Cnpy2 (Canopy FGF signaling regulator 2), Rattus norvegicus [A0JN30]

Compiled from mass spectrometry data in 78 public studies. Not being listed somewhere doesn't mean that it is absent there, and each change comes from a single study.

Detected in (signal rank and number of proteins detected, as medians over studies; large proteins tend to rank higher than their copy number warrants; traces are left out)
  prostate | #310 of 3900 (1 study)
  cardiac fibroblasts | #330 of 2800 (1 study)
  bone marrow mesenchymal stromal cells | #620 of 7300 (1 study)
  atrial cardiomyocytes | #560 of 4400 (1 study)
  cardiomyocytes | #560 of 4000 (3 studies, 560 to 2500)
  glomerulus | #770 of 6200 (1 study)
  kidney tubules | #810 of 5900 (1 study)
  R28 cells | #690 of 4200 (1 study)
  lung | #1000 of 7600 (2 studies, 870 to 1200)
  submandibular gland | #830 of 4700 (1 study)
  periodontal ligament | #310 of 600 (1 study)
  primary hepatocytes | #590 of 2200 (1 study)
  astrocytes | #800 of 3700 (1 study)
  cerebellum molecular layer | #960 of 5100 (1 study)
  liver | #840 of 3600 (8 studies, middle half 650 to 980)
  cerebellar white matter | #980 of 4900 (1 study)
  RCS cells | #840 of 3400 (1 study)
  skeletal muscle | #940 of 3400 (1 study)
  INS-1E cells | #1300 of 6300 (2 studies, 790 to 1800)
  cerebral cortex | #1000 of 3900 (1 study)
  right atrium | #1300 of 5700 (1 study)
  oligodendrocyte precursor cells | #980 of 3400 (1 study)
  cultured neuronal cells | #1300 of 6300 (1 study)
  trigeminal ganglion | #1200 of 4800 (1 study)
  thymus | #1100 of 3800 (1 study)
  kidney | #1400 of 6200 (4 studies, 1000 to 1600)
  ovary | #890 of 2400 (1 study)
  plantaris muscle | #610 of 1100 (1 study)
  Sertoli cells | #1200 of 4400 (1 study)
  blood | #680 of 1400 (1 study)
  left atrium | #1400 of 5600 (1 study)
  heart primordium | #1600 of 7200 (1 study)
  cortical neurons | #1100 of 3300 (2 studies, 820 to 1500)
  liver microtissues | #600 of 880 (1 study)
  INS-1 cells | #1500 of 5000 (1 study)
  PC12 cells | #1300 of 3700 (2 studies, 1200 to 1400)
  primitive heart tube | #1800 of 7100 (1 study)
  colon | #940 of 1800 (1 study)
  NR8383 cells | #1700 of 6000 (1 study)
  visual cortex | #1000 of 1900 (1 study)
  testis | #1600 of 4400 (2 studies, 1200 to 2100)
  right ventricle | #1900 of 5300 (1 study)
  heart | #1700 of 4400 (7 studies, 950 to 2400)
  brain | #1600 of 3600 (4 studies, 1100 to 2400)
  left ventricle | #2100 of 5400 (1 study)
  hippocampus | #2000 of 4600 (8 studies, middle half 1500 to 2500)
  spinal cord | #2500 of 6700 (2 studies, 2200 to 2800)
  frontal cortex | #2100 of 4800 (1 study)
  heart left ventricle | #1800 of 3300 (3 studies, 1500 to 2100)
  medial prefrontal cortex | #2300 of 4500 (1 study)
  neocortex | #2000 of 3300 (1 study)
  medial amygdala | #2400 of 4500 (1 study)
  nucleus accumbens | #2800 of 5900 (2 studies, 2700 to 2800)
  neurointermediate lobe of pituitary | #3400 of 7400 (2 studies, 2200 to 4700)
  spermatocytes | #2700 of 4300 (1 study)

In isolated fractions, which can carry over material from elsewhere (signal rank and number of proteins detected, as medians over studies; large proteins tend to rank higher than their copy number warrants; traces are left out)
  liver, microsomes | #470 of 5400 (1 study)
  INS-1E cells, membranes | #700 of 9300 (1 study)

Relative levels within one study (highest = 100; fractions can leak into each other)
  fractions of INS-1E cells: membranes 100, whole 45, nucleus 14, cytoplasm 4

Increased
  1 day of differentiation vs undifferentiated myoblasts, in membrane-enriched fraction of rat L6 myoblast cell line differentiated into myotubes: 1.5× (n=3)
  3 days of differentiation vs undifferentiated myoblasts, in membrane-enriched fraction of rat L6 myoblast cell line differentiated into myotubes: 1.5× (n=3)
  7-day myotubes vs undifferentiated myoblasts, in membrane-enriched fraction of rat L6 myoblast cell line differentiated into myotubes: 1.7× (n=3)

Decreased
  angiotumoroid (tumor cells plus microvascular fragments) vs tumor cell spheroid, in angiotumoroids of primary rat breast tumor cells co-cultured with adipose-derived microvascular fragments in low-attachment culture vs spheroids of primary rat breast tumor cells grown in low-attachment culture: 1.6× (n=4)

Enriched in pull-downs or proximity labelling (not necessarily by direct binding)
  UV crosslinking vs no UV, after pacSph labelling, in streptavidin pull-downs of pacSph-labelled sphingolipid-protein complexes from Sgpl1-knockout rat Ins1E cells: 4.5× (n=4, technical repeats)

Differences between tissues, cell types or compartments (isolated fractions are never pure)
  brain vs liver, in Rattus norvegicus: 2× lower (n=3)
  cytoplasm vs total lysate, in Rattus norvegicus INS-1E cells: 11× lower (n=3)
  membrane fraction vs total lysate, in Rattus norvegicus INS-1E cells: 1.8× higher (n=3)
  nucleus vs total lysate, in Rattus norvegicus INS-1E cells: 2.5× lower (n=3)
  kidney vs liver, in Rattus norvegicus: 1.6× lower (n=3)
  left atrium vs left ventricle, in heart tissue of rats: 1.9× higher (n=3)
  right atrium vs right ventricle, in heart tissue of rats: 1.8× higher (n=3)
  testis vs liver, in Rattus norvegicus: 2× lower (n=3)